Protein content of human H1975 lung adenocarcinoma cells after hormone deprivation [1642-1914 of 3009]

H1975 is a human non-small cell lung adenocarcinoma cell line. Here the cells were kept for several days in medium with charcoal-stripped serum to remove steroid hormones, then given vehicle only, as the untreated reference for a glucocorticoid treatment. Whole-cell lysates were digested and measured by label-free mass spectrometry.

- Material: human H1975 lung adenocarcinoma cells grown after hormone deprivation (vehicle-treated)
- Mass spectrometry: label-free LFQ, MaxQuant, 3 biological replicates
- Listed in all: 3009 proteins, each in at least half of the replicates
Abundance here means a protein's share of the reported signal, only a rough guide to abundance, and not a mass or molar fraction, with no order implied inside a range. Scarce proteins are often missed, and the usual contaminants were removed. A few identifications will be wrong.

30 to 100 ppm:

| gene | name |
| --- | --- |
| AATF | Protein AATF |
| ACADM | Medium-chain specific acyl-CoA dehydrogenase, mitochondrial |
| ACBD3 | Golgi resident protein GCP60 |
| ACOT13 | Acyl-coenzyme A thioesterase 13 |
| ACOT7 | Cytosolic acyl coenzyme A thioester hydrolase |
| ACOT9 | Acyl-coenzyme A thioesterase 9, mitochondrial |
| ACSL3 | Fatty acid CoA ligase Acsl3 |
| ADIRF | Adipogenesis regulatory factor |
| ADPGK | ADP-dependent glucokinase |
| ADSS2 | Adenylosuccinate synthetase isozyme 2 |
| AK3 | GTP:AMP phosphotransferase AK3, mitochondrial |
| AKAP8 | A-kinase anchor protein 8 |
| AP1G1 | AP-1 complex subunit gamma-1 |
| AP3B1 | AP-3 complex subunit beta-1 |
| AP3D1 | AP-3 complex subunit delta-1 |
| APEH | Acylamino-acid-releasing enzyme |
| APLP2 | Amyloid beta precursor like protein 2 |
| APP | Amyloid-beta precursor protein |
| ASS1 | Argininosuccinate synthase |
| ATL2 | Atlastin-2 |
| ATP6V0D1 | V-type proton ATPase subunit d 1 |
| ATP6V1E1 | V-type proton ATPase subunit E 1 |
| BCAR1 | Breast cancer anti-estrogen resistance protein 1 |
| BICD2 | Protein bicaudal D homolog 2 |
| BID | BH3-interacting domain death agonist |
| BOP1 | Ribosome biogenesis protein BOP1 |
| BUD31 | Protein BUD31 homolog |
| CCAR1 | Cell division cycle and apoptosis regulator protein 1 |
| CCDC90B | Coiled-coil domain-containing protein 90B, mitochondrial |
| CD109 | CD109 antigen |
| CD2BP2 | CD2 antigen cytoplasmic tail-binding protein 2 |
| CDK2 | Cyclin-dependent kinase 2 |
| CDK5RAP3 | CDK5 regulatory subunit-associated protein 3 |
| CISD1 | CDGSH iron-sulfur domain-containing protein 1 |
| CISD2 | CDGSH iron-sulfur domain-containing protein 2 |
| CKS1B | Cyclin-dependent kinases regulatory subunit 1 |
| COPS2 | COP9 signalosome complex subunit 2 |
| COPS4 | COP9 signalosome complex subunit 4 |
| COPS5 | COP9 signalosome complex subunit 5 |
| COQ9 | Ubiquinone biosynthesis protein COQ9, mitochondrial |
| CRKL | Crk-like protein |
| CTNNBL1 | Beta-catenin-like protein 1 |
| CTPS1 | CTP synthase 1 |
| CTR9 | RNA polymerase-associated protein CTR9 homolog |
| CUL4B | Cullin-4B |
| CWC27 | Spliceosome-associated protein CWC27 homolog |
| DCPS | m7GpppX diphosphatase |
| DDAH1 | N(G),N(G)-dimethylarginine dimethylaminohydrolase 1 |
| DDX23 | Probable ATP-dependent RNA helicase DDX23 |
| DDX27 | Probable ATP-dependent RNA helicase DDX27 |
| DDX42 | ATP-dependent RNA helicase DDX42 |
| DDX50 | ATP-dependent RNA helicase DDX50 |
| DDX56 | Probable ATP-dependent RNA helicase DDX56 |
| DERL1 | Derlin-1 |
| DHX38 | Pre-mRNA-splicing factor ATP-dependent RNA helicase PRP16 |
| DIABLO | Diablo IAP-binding mitochondrial protein |
| DNAJA3 | DnaJ homolog subfamily A member 3, mitochondrial |
| DNAJB6 | DnaJ homolog subfamily B member 6 |
| DOHH | Deoxyhypusine hydroxylase |
| DR1 | Protein Dr1 |
| DRAP1 | Dr1-associated corepressor |
| DRG1 | Developmentally-regulated GTP-binding protein 1 |
| ECE1 | Endothelin-converting enzyme 1 |
| EIF2AK2 | Interferon-induced, double-stranded RNA-activated protein kinase |
| EIF4EBP1 | Eukaryotic translation initiation factor 4E-binding protein 1 |
| EML4 | Echinoderm microtubule-associated protein-like 4 |
| ENDOD1 | Endonuclease domain-containing 1 protein |
| ENO2 | Gamma-enolase |
| EPS8 | Epidermal growth factor receptor kinase substrate 8 |
| ERBIN | Erbin |
| ERGIC1 | Endoplasmic reticulum-Golgi intermediate compartment protein 1 |
| ERLIN1 | Erlin-1 |
| EXOSC10 | Exosome complex component 10 |
| EXOSC4 | Exosome complex component RRP41 |
| EXOSC7 | Exosome complex component RRP42 |
| FAM114A1 | Protein NOXP20 |
| FAM91A1 | Protein FAM91A1 |
| FDX1 | Adrenodoxin, mitochondrial |
| FHL2 | Four and a half LIM domains protein 2 |
| FLAD1 | FAD synthase |
| FLNC | Filamin-C |
| FLYWCH2 | FLYWCH family member 2 |
| FTH1 | Ferritin heavy chain |
| FTSJ3 | pre-rRNA 2'-O-ribose RNA methyltransferase FTSJ3 |
| GBE1 | 1,4-alpha-glucan-branching enzyme |
| GDI1 | Rab GDP dissociation inhibitor alpha |
| GIGYF2 | GRB10-interacting GYF protein 2 |
| GNAI3 | Guanine nucleotide-binding protein G(i) subunit alpha-3 |
| GOLGA2 | Golgin subfamily A member 2 |
| GORASP2 | Golgi reassembly-stacking protein 2 |
| GPHN | Gephyrin |
| GPKOW | G-patch domain and KOW motifs-containing protein |
| GRWD1 | Glutamate-rich WD repeat-containing protein 1 |
| GSN | Gelsolin |
| GTF2E2 | Transcription initiation factor IIE subunit beta |
| GTF2F1 | General transcription factor IIF subunit 1 |
| GYG1 | Glycogenin-1 |
| HACD3 | Very-long-chain (3R)-3-hydroxyacyl-CoA dehydratase 3 |
| HEXIM1 | Protein HEXIM1 |
| HIBCH | 3-hydroxyisobutyryl-CoA hydrolase, mitochondrial |
| HIP1 | Huntingtin-interacting protein 1 |
| HK2 | Hexokinase-2 |
| HMBS | Porphobilinogen deaminase |
| HP1BP3 | Heterochromatin protein 1-binding protein 3 |
| HRAS | GTPase HRas |
| HSDL2 | Hydroxysteroid dehydrogenase-like protein 2 |
| HSPA4L | Heat shock 70 kDa protein 4L |
| IGF2BP2 | Insulin-like growth factor 2 mRNA-binding protein 2 |
| IGF2R | Cation-independent mannose-6-phosphate receptor |
| IL18 | Interleukin-18 |
| ILKAP | Integrin-linked kinase-associated serine/threonine phosphatase 2C |
| INTS3 | Integrator complex subunit 3 |
| ITGAV | Integrin alpha-V |
| ITPA | Inosine triphosphate pyrophosphatase |
| KIF4A | Chromosome-associated kinesin KIF4A |
| KPNA1 | Importin subunit alpha-5 |
| LAMB3 | Laminin subunit beta-3 |
| LPP | Lipoma-preferred partner |
| LRPAP1 | Alpha-2-macroglobulin receptor-associated protein |
| LRRC47 | Leucine-rich repeat-containing protein 47 |
| LRRFIP2 | Leucine-rich repeat flightless-interacting protein 2 |
| MACF1 | Microtubule-actin cross-linking factor 1, isoforms 1/2/3/4/5 |
| MAGOHB | Protein mago nashi homolog 2 |
| MAP1B | Microtubule-associated protein 1B |
| MBD3 | Methyl-CpG-binding domain protein 3 |
| MCCC2 | Methylcrotonoyl-CoA carboxylase beta chain, mitochondrial |
| MCTS1 | Malignant T-cell-amplified sequence 1 |
| MEAK7 | MTOR-associated protein MEAK7 |
| MIA3 | Transport and Golgi organization protein 1 homolog |
| MLEC | Malectin |
| MPDU1 | Mannose-P-dolichol utilization defect 1 protein |
| MRPL3 | Large ribosomal subunit protein uL3m |
| MRPL41 | Large ribosomal subunit protein mL41 |
| MRPL53 | Large ribosomal subunit protein mL53 |
| MRPL58 | Large ribosomal subunit protein mL62 |
| MRPS6 | Small ribosomal subunit protein bS6m |
| MRPS7 | Small ribosomal subunit protein uS7m |
| MSH2 | DNA mismatch repair protein Msh2 |
| MTAP | S-methyl-5'-thioadenosine phosphorylase |
| MTHFD2 | Bifunctional methylenetetrahydrofolate dehydrogenase/cyclohydrolase, mitochondrial |
| MUC1 | Mucin-1 |
| MYO1E | Unconventional myosin-Ie |
| NAA15 | N-alpha-acetyltransferase 15, NatA auxiliary subunit |
| NCBP1 | Nuclear cap-binding protein subunit 1 |
| NDUFA10 | NADH dehydrogenase [ubiquinone] 1 alpha subcomplex subunit 10, mitochondrial |
| NDUFA2 | NADH dehydrogenase [ubiquinone] 1 alpha subcomplex subunit 2 |
| NDUFA9 | NADH dehydrogenase [ubiquinone] 1 alpha subcomplex subunit 9, mitochondrial |
| NDUFB9 | NADH dehydrogenase [ubiquinone] 1 beta subcomplex subunit 9 |
| NDUFS2 | NADH dehydrogenase [ubiquinone] iron-sulfur protein 2, mitochondrial |
| NDUFS8 | NADH dehydrogenase [ubiquinone] iron-sulfur protein 8, mitochondrial |
| NFU1 | NFU1 iron-sulfur cluster scaffold homolog, mitochondrial |
| NIFK | MKI67 FHA domain-interacting nucleolar phosphoprotein |
| NLN | Neurolysin, mitochondrial |
| NOL6 | Nucleolar protein 6 |
| NOP53 | Ribosome biogenesis protein NOP53 |
| NPC1 | NPC intracellular cholesterol transporter 1 |
| NPLOC4 | Nuclear protein localization protein 4 homolog |
| NUDCD3 | NudC domain-containing protein 3 |
| NUDT21 | Cleavage and polyadenylation specificity factor subunit 5 |
| NUDT5 | ADP-sugar pyrophosphatase |
| NUFIP2 | FMR1-interacting protein NUFIP2 |
| NUP153 | Nuclear pore complex protein Nup153 |
| NUP214 | Nuclear pore complex protein Nup214 |
| NUP54 | Nucleoporin p54 |
| NXN | Nucleoredoxin |
| OGT | UDP-N-acetylglucosamine--peptide N-acetylglucosaminyltransferase 110 kDa subunit |
| OS9 | Protein OS-9 |
| OSBP | Oxysterol-binding protein 1 |
| OSTF1 | Osteoclast-stimulating factor 1 |
| OXCT1 | Succinyl-CoA:3-ketoacid coenzyme A transferase 1, mitochondrial |
| PAIP1 | Polyadenylate-binding protein-interacting protein 1 |
| PAPOLA | Poly(A) polymerase alpha |
| PAPSS1 | Bifunctional 3'-phosphoadenosine 5'-phosphosulfate synthase 1 |
| PDCD11 | Protein RRP5 homolog |
| PDHX | Pyruvate dehydrogenase protein X component, mitochondrial |
| PDS5B | Sister chromatid cohesion protein PDS5 homolog B |
| PDXDC1 | Pyridoxal-dependent decarboxylase domain-containing protein 1 |
| PHF5A | PHD finger-like domain-containing protein 5A |
| PHGDH | D-3-phosphoglycerate dehydrogenase |
| PLS1 | Plastin-1 |
| PMM2 | Phosphomannomutase 2 |
| POLR1C | DNA-directed RNA polymerases I and III subunit RPAC1 |
| POLR2E | DNA-directed RNA polymerases I, II, and III subunit RPABC1 |
| PPHLN1 | Periphilin-1 |
| PPIE | Peptidyl-prolyl cis-trans isomerase E |
| PPP4C | Serine/threonine-protein phosphatase 4 catalytic subunit |
| PPP4R3A | Serine/threonine-protein phosphatase 4 regulatory subunit 3A |
| PQBP1 | Polyglutamine-binding protein 1 |
| PRKRA | Interferon-inducible double-stranded RNA-dependent protein kinase activator A |
| PRNP | Major prion protein |
| PRRC1 | Protein PRRC1 |
| PRRC2C | Protein PRRC2C |
| PSIP1 | PC4 and SFRS1-interacting protein |
| PSMB9 | Proteasome subunit beta type-9 |
| PSMD10 | 26S proteasome non-ATPase regulatory subunit 10 |
| PTPA | Serine/threonine-protein phosphatase 2A activator |
| PTRHD1 | Putative peptidyl-tRNA hydrolase PTRHD1 |
| PWP2 | Periodic tryptophan protein 2 homolog |
| RAB32 | Ras-related protein Rab-32 |
| RAB5B | Ras-related protein Rab-5B |
| RAB8A | Ras-related protein Rab-8A |
| RBM17 | Splicing factor 45 |
| RBM28 | RNA-binding protein 28 |
| RDH13 | Retinol dehydrogenase 13 |
| RECQL | ATP-dependent DNA helicase Q1 |
| RHEB | GTP-binding protein Rheb |
| RHOT2 | Mitochondrial Rho GTPase 2 |
| RPE | Ribulose-phosphate 3-epimerase |
| RPL7L1 | Ribosomal protein uL30-like |
| RPS6KA3 | Ribosomal protein S6 kinase alpha-3 |
| RRM2 | Ribonucleoside-diphosphate reductase subunit M2 |
| RRP1 | Ribosomal RNA processing protein 1 homolog A |
| RRP12 | RRP12-like protein |
| RRP15 | RRP15-like protein |
| RUFY1 | RUN and FYVE domain-containing protein 1 |
| SARS1 | Serine--tRNA ligase, cytoplasmic |
| SCAMP1 | Secretory carrier-associated membrane protein 1 |
| SCARB2 | Lysosome membrane protein 2 |
| SCFD1 | Sec1 family domain-containing protein 1 |
| SCRIB | Protein scribble homolog |
| SEC16A | Protein transport protein Sec16A |
| SEC23A | Protein transport protein Sec23A |
| SEC23IP | SEC23-interacting protein |
| SEC63 | Translocation protein SEC63 homolog |
| SEPHS1 | Selenide, water dikinase 1 |
| SEPTIN8 | Septin-8 |
| SH3BGRL | Adapter SH3BGRL |
| SHMT1 | Serine hydroxymethyltransferase, cytosolic |
| SKIC3 | Superkiller complex protein 3 |
| SKIC8 | Superkiller complex protein 8 |
| SLC25A24 | Mitochondrial adenyl nucleotide antiporter SLC25A24 |
| SLK | STE20-like serine/threonine-protein kinase |
| SMC2 | Structural maintenance of chromosomes protein 2 |
| SMC4 | Structural maintenance of chromosomes protein 4 |
| SNRPB2 | U2 small nuclear ribonucleoprotein B'' |
| SNX2 | Sorting nexin-2 |
| SNX8 | Sorting nexin-8 |
| SRP68 | Signal recognition particle subunit SRP68 |
| STAT3 | Signal transducer and activator of transcription 3 |
| STT3B | Dolichyl-diphosphooligosaccharide--protein glycosyltransferase subunit STT3B |
| SUGT1 | Protein SGT1 homolog |
| SUN1 | SUN domain-containing protein 1 |
| SUN2 | SUN domain-containing protein 2 |
| SYMPK | Symplekin |
| TAPBP | Tapasin |
| TBCB | Tubulin-folding cofactor B |
| TERF2IP | Telomeric repeat-binding factor 2-interacting protein 1 |
| THOP1 | Thimet oligopeptidase |
| THUMPD1 | THUMP domain-containing protein 1 |
| TIMM50 | Mitochondrial import inner membrane translocase subunit TIM50 |
| TIPRL | TIP41-like protein |
| TOM1L2 | TOM1-like protein 2 |
| TOP2B | DNA topoisomerase 2-beta |
| TP53BP1 | TP53-binding protein 1 |
| TRA2A | Transformer-2 protein homolog alpha |
| TRIP10 | Cdc42-interacting protein 4 |
| TRMT6 | tRNA (adenine(58)-N(1))-methyltransferase non-catalytic subunit TRM6 |
| TSR1 | Pre-rRNA-processing protein TSR1 homolog |
| TUBG1/TUBG2 | Tubulin gamma-1 chain |
| UACA | Uveal autoantigen with coiled-coil domains and ankyrin repeats |
| UBA2 | SUMO-activating enzyme subunit 2 |
| UBE2H | Ubiquitin-conjugating enzyme E2 H |
| UBL4A | Ubiquitin-like protein 4A |
| UBXN7 | UBX domain-containing protein 7 |
| UFD1 | Ubiquitin recognition factor in ER-associated degradation protein 1 |
| UNC13D | Protein unc-13 homolog D |
| UROD | Uroporphyrinogen decarboxylase |
| UTP14A | U3 small nucleolar RNA-associated protein 14 homolog A |
| VPS4B | Vacuolar protein sorting-associated protein 4B |
| WDR36 | WD repeat-containing protein 36 |
| WDR46 | WD repeat-containing protein 46 |
| YKT6 | Synaptobrevin homolog YKT6 |
| YLPM1 | YLP motif-containing protein 1 |